Title: Proteins co-purifying with FLAG-tagged GABARAPL1 Y49A/L50A, a LIR-docking-site mutant, from human HEK293T cells

GABARAPL1 is an ATG8-family autophagy protein that recognises LC3-interacting region (LIR) motifs in its partners through a hydrophobic docking site. Mutating tyrosine 49 and leucine 50 to alanine disrupts this site, so partners that depend on LIR binding should be lost. The FLAG-tagged mutant was transiently expressed in HEK293T cells and pulled down with anti-FLAG beads. The comparison is against anti-FLAG pull-downs from cells lacking the bait.

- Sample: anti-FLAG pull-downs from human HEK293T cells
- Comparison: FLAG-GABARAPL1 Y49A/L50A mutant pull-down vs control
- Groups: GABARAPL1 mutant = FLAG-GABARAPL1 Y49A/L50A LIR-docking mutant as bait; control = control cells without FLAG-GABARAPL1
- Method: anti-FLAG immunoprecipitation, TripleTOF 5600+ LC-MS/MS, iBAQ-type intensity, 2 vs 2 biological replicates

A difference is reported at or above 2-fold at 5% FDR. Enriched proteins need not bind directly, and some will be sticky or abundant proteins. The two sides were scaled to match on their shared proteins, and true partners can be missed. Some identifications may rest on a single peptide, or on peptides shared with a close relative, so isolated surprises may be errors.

Of 1074 proteins compared, 17 were enriched.

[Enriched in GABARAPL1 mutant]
VARS (valine--tRNA): 45x, q=0.006; EEF1G (Elongation factor 1-gamma): 22x, q=0.003; CPSF6 (Cleavage and polyadenylation specificity factor subunit 6): 17x, q=0.004; EEF1B2 (elongation factor 1 family): 16x, q=0.007; NUDT21 (Cleavage and polyadenylation specificity factor subunit 5): 16x, q=0.003; AHCYL1 (S-adenosylhomocysteine hydrolase-like protein 1): 16x, q=0.05; PPM1G (Protein phosphatase 1G): 14x, q=0.007; CPSF7 (Cleavage and polyadenylation specificity factor subunit 7): 12x, q=0.003; PLK1 (Serine/threonine-protein kinase PLK1): 9.9x, q=0.04; EEF1D (elongation factor 1 family): 9.9x, q=0.01; CYFIP1 (cytoplasmic FMR1-interacting protein): 7.3x, q=0.04; RPL13 (Large ribosomal subunit protein eL13): 4.9x, q=0.04; ETF1 (Eukaryotic peptide chain release factor subunit 1): 4.7x, q=0.04; RPS27 (Small ribosomal subunit protein eS27): 3.1x, q=0.04; EEF1A1 (Elongation factor 1-alpha 1): 3x, q=0.03.
RPLP2 (Large ribosomal subunit protein P2): 3x, q=0.05.

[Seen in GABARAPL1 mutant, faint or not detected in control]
GABARAPL1 (Gamma-aminobutyric acid receptor-associated protein-like 1): 2/2 replicates.

Two multiprotein assemblies stand out in the enriched set. One is the valyl-tRNA synthetase–elongation factor 1 complex (VARS, EEF1G, EEF1B2, EEF1D); the other is cleavage factor Im (CPSF6, CPSF7, NUDT21). Both are common background binders in affinity purifications, so their recovery here should not be taken as a specific LIR-independent interaction without further validation.